**ATP4 – ATP synthase protein MI25, Arabidopsis thaliana**

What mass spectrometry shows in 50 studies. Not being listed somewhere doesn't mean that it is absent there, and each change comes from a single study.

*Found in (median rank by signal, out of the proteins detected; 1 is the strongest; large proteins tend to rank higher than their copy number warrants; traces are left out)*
* leaf trichomes  rank 52 of 940 (1 study)
* root  rank 270 of 5700 (6 studies, 56 to 530)
* seed  rank 440 of 7800 (1 study)
* cultured cells  rank 330 of 3500 (3 studies, 300 to 560)
* rosette  rank 490 of 3800 (3 studies, 470 to 810)
* shoot  rank 640 of 4400 (5 studies, 370 to 1300)
* cell suspension culture  rank 780 of 4800 (1 study)
* dry seed  rank 870 of 2800 (1 study)
* seedling  rank 1200 of 4200 (12 studies, middle half 650 to 1900)
* leaf epidermis (Arabidopsis thaliana with Fusarium graminearum)  rank 1100 of 3600 (1 study)
* leaf  rank 950 of 2300 (8 studies, middle half 480 to 1400)
* whole plant  rank 1400 of 4900 (3 studies, 740 to 1600)
* mature pollen  rank 1300 of 3700 (1 study)
* leaf epidermis  rank 1400 of 3700 (1 study)
* embryo  rank 1200 of 1900 (1 study)

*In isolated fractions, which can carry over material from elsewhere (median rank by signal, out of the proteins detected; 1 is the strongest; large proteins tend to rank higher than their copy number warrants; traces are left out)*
* pollen, mitochondria  rank 58 of 880 (1 study)
* root, plasma membrane  rank 170 of 4800 (1 study)
* seed, polysomes  rank 430 of 5300 (1 study)
* leaf, thylakoid membranes  rank 260 of 1600 (2 studies, 250 to 260)
* inflorescence, nuclei-enriched extract  rank 660 of 3200 (1 study)
* chloroplasts  rank 760 of 3700 (1 study)
* shoot, thylakoids  rank 650 of 2600 (1 study)
* seed, monosomes  rank 1100 of 6300 (1 study)

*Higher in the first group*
* seedlings of Arabidopsis thaliana Col-0; 150 mM NaCl for 2 days vs untreated, in Col-0: 3x (n=3)

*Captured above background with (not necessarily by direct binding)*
* mitochondria from flower buds of Arabidopsis thaliana expressing the IMTACT construct; IMTACT affinity-purified vs crude mitochondrial fraction, flower buds: 3.4x (n=4)
* anti-GFP pull-downs from three-week-old Arabidopsis thaliana plants; SWP73B-YFP pull-down vs YFP-only control: 3.7x (n=6)
* anti-GFP pull-downs from 3-week-old Arabidopsis thaliana plants; AtMC3-GFP pull-down vs wild-type (no GFP) pull-down, both after water withdrawal for 5 days: 7x (n=4)